PA2345, FAD/NAD(P)-binding domain-containing protein, Pseudomonas aeruginosa [Q9I1D3]

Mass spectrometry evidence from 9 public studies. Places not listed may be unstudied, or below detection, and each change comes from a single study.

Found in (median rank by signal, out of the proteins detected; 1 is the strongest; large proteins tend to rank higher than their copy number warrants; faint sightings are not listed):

• cultured cells | no. 1300 of 3500 (6 studies, 900 to 2000)
• cultured cells (Pseudomonas aeruginosa with Pseudomonas phage WCHPA-P1) | no. 1400 of 3400 (1 study)
• cultured cells (Pseudomonas aeruginosa with Pseudomonas phage phiKZ) | no. 2200 of 3300 (1 study)

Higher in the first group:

• hydrogen peroxide (2 h) vs untreated 2 h control, in Pseudomonas aeruginosa clinical isolate LESB58 grown in cation-adjusted Mueller-Hinton broth: 1.6-fold (n=4)
• carbenicillin (4 h) vs untreated 4 h control, in Pseudomonas aeruginosa clinical isolate LESB58 grown in cation-adjusted Mueller-Hinton broth: 1.7-fold (n=4)

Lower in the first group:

• oxaborole-resistant mutant 7 vs wild type, in Pseudomonas aeruginosa cultured in LB medium to early stationary phase: 1.7-fold (n=4)
• oxaborole-resistant mutant 10 vs wild type, in Pseudomonas aeruginosa cultured in LB medium to early stationary phase: 1.8-fold (n=4)
• oxaborole-resistant mutant 11 vs wild type, in Pseudomonas aeruginosa cultured in LB medium to early stationary phase: 3-fold (n=4)

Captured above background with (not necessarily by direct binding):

• heme probe IW39 vs DMSO, cells grown in LB medium, in probe-labelled, biotin-enriched proteins from Pseudomonas aeruginosa PAO1 cells: 2.2-fold (n=4)
• heme probe IW02 vs DMSO, in probe-labelled, biotin-enriched proteins from Pseudomonas aeruginosa PAO1 cells: 2-fold (n=4)
• heme probe IW28 vs DMSO, in probe-labelled, biotin-enriched proteins from Pseudomonas aeruginosa PAO1 cells: 3.3-fold (n=4)